**Leaf proteome of Clusia rosea cuttings grown in a greenhouse (rows 1–200 of 2007)**

Clusia rosea is a tropical tree that performs strong crassulacean acid metabolism (CAM). It fixes CO2 at night with phosphoenolpyruvate carboxylase (PEPC) into malic acid, which is stored and then decarboxylated during the day to supply RuBisCO behind closed stomata. Clonal cuttings were either kept shaded and watered or exposed to full summer sun without irrigation for a week. Leaf discs were sampled at 4 am, 8 am, 1 pm and 7 pm and pooled here.

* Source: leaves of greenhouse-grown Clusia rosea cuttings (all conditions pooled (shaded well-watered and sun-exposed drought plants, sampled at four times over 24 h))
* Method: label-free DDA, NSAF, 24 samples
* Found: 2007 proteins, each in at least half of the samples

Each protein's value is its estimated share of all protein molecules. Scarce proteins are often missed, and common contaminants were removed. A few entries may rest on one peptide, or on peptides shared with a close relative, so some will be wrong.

Glyceraldehyde-3-phosphate dehydrogenase, cytosolic (Cro0.g76629.t1): 1.4%; Glyceraldehyde-3-phosphate dehydrogenase, cytosolic (Cro0.g108417.t1): 1.3%; ATP synthase subunit beta, chloroplastic (Cro0.g97527.t1): 0.61%; Glyceraldehyde-3-phosphate dehydrogenase, cytosolic (Cro0.g88252.t1): 0.53%; Ribulose bisphosphate carboxylase large chain (Cro0.g122057.t1): 0.44%; Photosystem II CP47 reaction center protein (Cro0.g55228.t1): 0.42%; Histone H4 (Cro0.g102480.t1): 0.37%; Oxygen-evolving enhancer protein 1, chloroplastic (Cro0.g18417.t1): 0.37%; Phosphoglycerate kinase, cytosolic (Cro0.g125192.t1): 0.36%; Ribulose bisphosphate carboxylase large chain (Cro0.g97529.t1): 0.35%; Malate dehydrogenase (Cro0.g65327.t1): 0.32%; Oxygen-evolving enhancer protein 1, chloroplastic (Cro0.g14753.t1): 0.32%; Triosephosphate isomerase, cytosolic (Cro0.g60776.t1): 0.32%; Enolase (Cro0.g105543.t1): 0.31%; Enolase (Cro0.g4157.t1): 0.31%; Triosephosphate isomerase, cytosolic (Cro0.g96334.t1): 0.31%; 14-3-3-like protein (Cro0.g122283.t1): 0.31%; Oxygen-evolving enhancer protein 1, chloroplastic (Cro0.g125574.t1): 0.31%; Phosphoenolpyruvate carboxylase, housekeeping isozyme (Cro0.g58946.t1): 0.3%; Oxygen-evolving enhancer protein 2, chloroplastic (Cro0.g120400.t1): 0.3%.
14-3-3-like protein (Cro0.g83214.t1): 0.3%; Ribulose bisphosphate carboxylase/oxygenase activase 2, chloroplastic (Cro0.g106966.t1): 0.29%; Phosphoenolpyruvate carboxykinase (ATP) 1 (Cro0.g14279.t1): 0.28%; Phosphoenolpyruvate carboxykinase (ATP) 1 (Cro0.g109650.t1): 0.28%; Phosphoglycerate kinase, cytosolic (Cro0.g29461.t1): 0.28%; Glyceraldehyde-3-phosphate dehydrogenase GAPC2, cytosolic (Cro0.g31903.t1): 0.28%; Fructose-bisphosphate aldolase 6, cytosolic (Cro0.g6728.t1): 0.27%; Fructose-bisphosphate aldolase 6, cytosolic (Cro0.g4165.t1): 0.27%; ATP synthase subunit alpha, chloroplastic (Cro0.g10419.t1): 0.27%; Ribulose bisphosphate carboxylase/oxygenase activase 1, chloroplastic (Cro0.g17907.t1): 0.26%; Fructose-bisphosphate aldolase 5, cytosolic (Cro0.g40974.t1): 0.26%; Fructose-bisphosphate aldolase 5, cytosolic (Cro0.g30748.t1): 0.26%; Ribulose bisphosphate carboxylase/oxygenase activase 1, chloroplastic (Cro0.g36157.t1): 0.26%; Ribulose bisphosphate carboxylase/oxygenase activase 2, chloroplastic (Cro0.g59524.t1): 0.26%; Ribulose bisphosphate carboxylase/oxygenase activase 1, chloroplastic (Cro0.g49293.t1): 0.26%; Ribulose bisphosphate carboxylase/oxygenase activase 2, chloroplastic (Cro0.g110712.t1): 0.26%; Phosphoenolpyruvate carboxykinase (ATP) 1 (Cro0.g59025.t1): 0.26%; ATP synthase subunit beta, mitochondrial (Cro0.g40069.t1): 0.25%; ATP synthase subunit beta, mitochondrial (Cro0.g52428.t1): 0.25%; Peroxiredoxin Q, chloroplastic (Cro0.g28659.t1): 0.25%.
Ribulose bisphosphate carboxylase/oxygenase activase 1, chloroplastic (Cro0.g83459.t1): 0.25%; Peroxisomal (S)-2-hydroxy-acid oxidase (Cro0.g91127.t1): 0.25%; Peroxisomal (S)-2-hydroxy-acid oxidase (Cro0.g116795.t1): 0.25%; 14-3-3-like protein (Cro0.g33055.t1): 0.24%; 14-3-3-like protein (Cro0.g4859.t1): 0.24%; Peroxisomal (S)-2-hydroxy-acid oxidase (Cro0.g11793.t1): 0.23%; Malate dehydrogenase (Cro0.g18702.t1): 0.22%; Malate dehydrogenase (Cro0.g23421.t1): 0.22%; Probable histone H2B.1 (Cro0.g102485.t1): 0.22%; Photosystem II CP43 reaction center protein (Cro0.g116314.t1): 0.21%; Ferredoxin--NADP reductase, leaf isozyme, chloroplastic (Cro0.g28520.t1): 0.21%; Fructose-bisphosphate aldolase 6, cytosolic (Cro0.g8235.t1): 0.21%; Phosphoglycerate kinase, chloroplastic (Cro0.g37842.t1): 0.21%; Phosphoglycerate kinase, chloroplastic (Cro0.g71652.t1): 0.21%; Photosystem I reaction center subunit IV A, chloroplastic (Cro0.g18683.t1): 0.2%; Serine hydroxymethyltransferase, mitochondrial (Cro0.g31126.t1): 0.2%; Peroxiredoxin Q, chloroplastic (Cro0.g11691.t1): 0.2%; Heat shock cognate 70 kDa protein (Cro0.g108797.t1): 0.2%; Serine hydroxymethyltransferase, mitochondrial (Cro0.g1977.t1): 0.2%; L-ascorbate peroxidase, cytosolic (Cro0.g47166.t1): 0.19%.
UTP--glucose-1-phosphate uridylyltransferase (Cro0.g114388.t1): 0.19%; Ribulose bisphosphate carboxylase small subunit, chloroplastic (Cro0.g123966.t1): 0.19%; UTP--glucose-1-phosphate uridylyltransferase (Cro0.g54455.t1): 0.19%; Phosphoenolpyruvate carboxylase, housekeeping isozyme (Cro0.g53096.t1): 0.19%; Heat shock cognate 70 kDa protein (Cro0.g50975.t1): 0.18%; Cytochrome f (Cro0.g55477.t2): 0.18%; Phosphoglycerate kinase, cytosolic (Cro0.g43172.t1): 0.18%; ATP synthase subunit beta, chloroplastic (Cro0.g100468.t1): 0.18%; Photosystem I reaction center subunit II, chloroplastic (Cro0.g2715.t1): 0.18%; Thylakoid lumenal 29 kDa protein, chloroplastic (Cro0.g4863.t1): 0.18%; CBS domain-containing protein CBSX3, mitochondrial (Cro0.g112883.t1): 0.18%, found in 23 of 24; RuBisCO large subunit-binding protein subunit alpha, chloroplastic (Cro0.g25876.t1): 0.18%; NADPH-dependent alkenal/one oxidoreductase, chloroplastic (Cro0.g39480.t1): 0.18%; Photosystem II D2 protein (Cro0.g116313.t1): 0.18%; Photosystem I reaction center subunit IV A, chloroplastic (Cro0.g22159.t1): 0.18%; Thylakoid lumenal 29 kDa protein, chloroplastic (Cro0.g13914.t1): 0.18%; Glyceraldehyde-3-phosphate dehydrogenase A, chloroplastic (Cro0.g38664.t1): 0.18%; Heat shock cognate 70 kDa protein (Cro0.g118762.t1): 0.17%; Glutamine synthetase cytosolic isozyme 1 (Cro0.g107148.t1): 0.17%; Fructokinase-2 (Cro0.g14703.t1): 0.17%.
Elongation factor Tu, chloroplastic (Cro0.g52855.t1): 0.17%; Ferredoxin--NADP reductase, leaf isozyme, chloroplastic (Cro0.g125983.t1): 0.17%; Small heat shock protein, chloroplastic (Cro0.g757.t1): 0.17%, found in 20 of 24; L-ascorbate peroxidase, cytosolic (Cro0.g52953.t1): 0.17%; L-ascorbate peroxidase, cytosolic (Cro0.g96250.t1): 0.17%; Fructokinase-2 (Cro0.g55305.t1): 0.17%; Ferredoxin--NADP reductase, chloroplastic (Cro0.g7276.t1): 0.17%; UTP--glucose-1-phosphate uridylyltransferase (Cro0.g67619.t1): 0.16%; Proteasome subunit alpha type-6 (Cro0.g27337.t1): 0.16%; Elongation factor Tu, chloroplastic (Cro0.g106287.t1): 0.16%; Heat shock 70 kDa protein 1 (Cro0.g75973.t1): 0.16%; Ribulose bisphosphate carboxylase small subunit, chloroplastic (Cro0.g8694.t1): 0.16%; Heat shock cognate 70 kDa protein (Cro0.g5249.t1): 0.16%; Fructose-bisphosphate aldolase 2, chloroplastic (Cro0.g7186.t1): 0.16%; Chloroplast envelope quinone oxidoreductase homolog (Cro0.g103634.t1): 0.16%; 14-3-3 protein 7 (Cro0.g104432.t1): 0.16%; Photosystem I P700 chlorophyll a apoprotein A2 (Cro0.g116317.t1): 0.16%; Beta carbonic anhydrase 1, chloroplastic (Cro0.g108592.t1): 0.16%; Small heat shock protein, chloroplastic (Cro0.g115226.t1): 0.16%, found in 20 of 24; Malate dehydrogenase, mitochondrial (Cro0.g67788.t1): 0.16%.
Thylakoid lumenal 29 kDa protein, chloroplastic (Cro0.g101889.t1): 0.16%; Plastocyanin A, chloroplastic (Cro0.g20123.t1): 0.15%; Fructokinase-2 (Cro0.g109556.t1): 0.15%; Actin (Cro0.g64324.t1): 0.15%; ATPase 10, plasma membrane-type (Cro0.g4848.t1): 0.15%; 40S ribosomal protein S14-2 (Cro0.g11783.t1): 0.15%; Peptidyl-prolyl cis-trans isomerase (Cro0.g5311.t1): 0.15%; Chaperonin 60 subunit beta 2, chloroplastic (Cro0.g15633.t1): 0.15%; Linoleate 13S-lipoxygenase 2-1, chloroplastic (Cro0.g13786.t1): 0.15%; Chlorophyll a-b binding protein CP29.2, chloroplastic (Cro0.g108146.t1): 0.15%; 14-3-3-like protein GF14 kappa (Cro0.g79253.t1): 0.15%; ATPase 10, plasma membrane-type (Cro0.g101903.t1): 0.15%; Chlorophyll a-b binding protein CP29.2, chloroplastic (Cro0.g15150.t1): 0.15%; 20 kDa chaperonin, chloroplastic (Cro0.g117234.t1): 0.15%; 14-3-3 protein 7 (Cro0.g27798.t1): 0.15%; Photosystem II 22 kDa protein 1, chloroplastic (Cro0.g16269.t1): 0.15%; Plastocyanin A, chloroplastic (Cro0.g29710.t1): 0.14%; Probable voltage-gated potassium channel subunit beta (Cro0.g94578.t1): 0.14%, found in 23 of 24; Mitochondrial outer membrane protein porin of 36 kDa (Cro0.g88130.t1): 0.14%; Chaperonin 60 subunit beta 2, chloroplastic (Cro0.g62527.t1): 0.14%.
ATP synthase gamma chain, chloroplastic (Cro0.g36902.t1): 0.14%; Linoleate 13S-lipoxygenase 2-1, chloroplastic (Cro0.g68494.t1): 0.14%; Chlorophyll a-b binding protein CP26, chloroplastic (Cro0.g24663.t1): 0.14%; 14-3-3-like protein GF14 lambda (Cro0.g109052.t1): 0.14%; 60S ribosomal protein L9 (Cro0.g73436.t1): 0.14%; Heat shock cognate 70 kDa protein (Cro0.g106992.t1): 0.14%; Mitochondrial outer membrane protein porin of 34 kDa (Cro0.g118205.t1): 0.14%; Chlorophyll a-b binding protein CP26, chloroplastic (Cro0.g104592.t1): 0.14%; 14-3-3-like protein GF14 lambda (Cro0.g6849.t1): 0.14%; Transketolase-1, chloroplastic (Cro0.g45551.t1): 0.14%; Probable mitochondrial-processing peptidase subunit beta, mitochondrial (Cro0.g9606.t1): 0.14%; 17.9 kDa class II heat shock protein (Cro0.g119567.t1): 0.14%; ADP-ribosylation factor 1 (Cro0.g35254.t1): 0.14%; Catalase isozyme 1 (Cro0.g121493.t1): 0.14%; Glyceraldehyde-3-phosphate dehydrogenase GAPB, chloroplastic (Cro0.g29673.t1): 0.14%; Photosystem II 22 kDa protein, chloroplastic (Cro0.g124253.t1): 0.14%; Sedoheptulose-1,7-bisphosphatase, chloroplastic (Cro0.g79916.t1): 0.13%; 18.2 kDa class I heat shock protein (Cro0.g59153.t1): 0.13%, found in 20 of 24; Nucleoside diphosphate kinase B (Cro0.g83058.t1): 0.13%, found in 23 of 24; CBS domain-containing protein CBSX3, mitochondrial (Cro0.g20207.t1): 0.13%.
Chloroplast stem-loop binding protein of 41 kDa b, chloroplastic (Cro0.g72211.t1): 0.13%; Photosystem II 22 kDa protein, chloroplastic (Cro0.g63499.t1): 0.13%; Chlorophyll a-b binding protein CP26, chloroplastic (Cro0.g22763.t1): 0.13%; Chlorophyll a-b binding protein 21, chloroplastic (Cro0.g11769.t1): 0.13%; Photosystem II 22 kDa protein, chloroplastic (Cro0.g109509.t1): 0.13%; 17.9 kDa class II heat shock protein (Cro0.g126343.t1): 0.13%, found in 19 of 24; ADP,ATP carrier protein 3, mitochondrial (Cro0.g52505.t1): 0.13%; Glyceraldehyde-3-phosphate dehydrogenase A, chloroplastic (Cro0.g124571.t1): 0.13%; ADP-ribosylation factor 1 (Cro0.g107413.t1): 0.13%; Glycerate dehydrogenase HPR, peroxisomal (Cro0.g49980.t1): 0.13%; Probable histone H2A.1 (Cro0.g115492.t1): 0.13%; NADPH-dependent oxidoreductase 2-alkenal reductase (Cro0.g122561.t1): 0.13%; Uncharacterized protein At2g37660, chloroplastic (Cro0.g2699.t1): 0.13%; Peroxiredoxin-2F, mitochondrial (Cro0.g1548.t1): 0.13%; Photosystem I reaction center subunit IV A, chloroplastic (Cro0.g41058.t1): 0.13%; Mitochondrial outer membrane protein porin of 34 kDa (Cro0.g57911.t1): 0.13%; Cysteine synthase, chloroplastic/chromoplastic (Cro0.g81955.t1): 0.13%; ATP-dependent 6-phosphofructokinase 3 (Cro0.g107164.t1): 0.13%; Proteasome subunit alpha type-2-B (Cro0.g109605.t1): 0.13%; Photosystem I reaction center subunit IV A, chloroplastic (Cro0.g62853.t1): 0.13%.
14-3-3 protein 7 (Cro0.g85436.t1): 0.13%; hypothetical protein (Cro0.g88188.t1): 0.13%; Proteasome subunit alpha type-2-A (Cro0.g29454.t1): 0.12%; Glycerate dehydrogenase (Cro0.g48684.t1): 0.12%; Uncharacterized protein At2g37660, chloroplastic (Cro0.g83443.t1): 0.12%; Quinone-oxidoreductase homolog, chloroplastic (Cro0.g59223.t1): 0.12%; Glyceraldehyde-3-phosphate dehydrogenase GAPB, chloroplastic (Cro0.g126797.t1): 0.12%; Isocitrate dehydrogenase (Cro0.g74411.t1): 0.12%; Stromal 70 kDa heat shock-related protein, chloroplastic (Cro0.g34910.t1): 0.12%; Peptidyl-prolyl cis-trans isomerase (Cro0.g75519.t1): 0.12%; Fructose-1,6-bisphosphatase, cytosolic (Cro0.g40128.t1): 0.12%; Glyceraldehyde-3-phosphate dehydrogenase GAPB, chloroplastic (Cro0.g31870.t1): 0.12%; 18.2 kDa class I heat shock protein (Cro0.g1912.t1): 0.12%, found in 17 of 24; Protein PLASTID TRANSCRIPTIONALLY ACTIVE 16, chloroplastic (Cro0.g61882.t1): 0.12%; Phosphoglucomutase, cytoplasmic (Cro0.g108315.t1): 0.12%; Uncharacterized protein At2g37660, chloroplastic (Cro0.g36172.t1): 0.12%; Phosphoribulokinase, chloroplastic (Cro0.g8872.t1): 0.12%; Chloroplast stem-loop binding protein of 41 kDa b, chloroplastic (Cro0.g22789.t1): 0.12%; 17.9 kDa class II heat shock protein (Cro0.g82533.t1): 0.12%; hypothetical protein (Cro0.g28852.t1): 0.12%.
Probable mitochondrial-processing peptidase subunit beta, mitochondrial (Cro0.g21280.t1): 0.12%; Glutathione S-transferase F6 (Cro0.g112694.t1): 0.12%; Uncharacterized oxidoreductase At1g06690, chloroplastic (Cro0.g29313.t1): 0.12%; Elongation factor 1-delta (Cro0.g23900.t1): 0.12%; Isocitrate dehydrogenase (Cro0.g48088.t1): 0.12%; Mitochondrial outer membrane protein porin of 34 kDa (Cro0.g82826.t1): 0.12%; 17.9 kDa class II heat shock protein (Cro0.g75298.t1): 0.12%, found in 19 of 24; Superoxide dismutase (Cro0.g36133.t1): 0.12%; Eukaryotic initiation factor 4A-8 (Cro0.g23922.t1): 0.12%; Phosphoribulokinase, chloroplastic (Cro0.g79349.t1): 0.12%; 18.2 kDa class I heat shock protein (Cro0.g74201.t1): 0.12%, found in 18 of 24; Malate dehydrogenase, mitochondrial (Cro0.g80663.t1): 0.11%; Actin (Cro0.g60788.t1): 0.11%; Aminomethyltransferase, mitochondrial (Cro0.g84405.t1): 0.11%; Photosystem I reaction center subunit III, chloroplastic (Cro0.g41751.t1): 0.11%; Protein PLASTID TRANSCRIPTIONALLY ACTIVE 16, chloroplastic (Cro0.g36448.t1): 0.11%; Superoxide dismutase (Cro0.g100321.t1): 0.11%; Mitochondrial outer membrane protein porin of 36 kDa (Cro0.g75610.t1): 0.11%; 18.2 kDa class I heat shock protein (Cro0.g74194.t1): 0.11%, found in 18 of 24; 18.2 kDa class I heat shock protein (Cro0.g1901.t1): 0.11%, found in 17 of 24.

Alongside photosynthetic and glycolytic proteins, enzymes of the CAM cycle rank high. These are PEPC, malate dehydrogenase and several ATP-dependent phosphoenolpyruvate carboxykinase copies, a decarboxylating enzyme. Many proteins appear as several closely related gene copies, because the genome descends from ancient polyploids.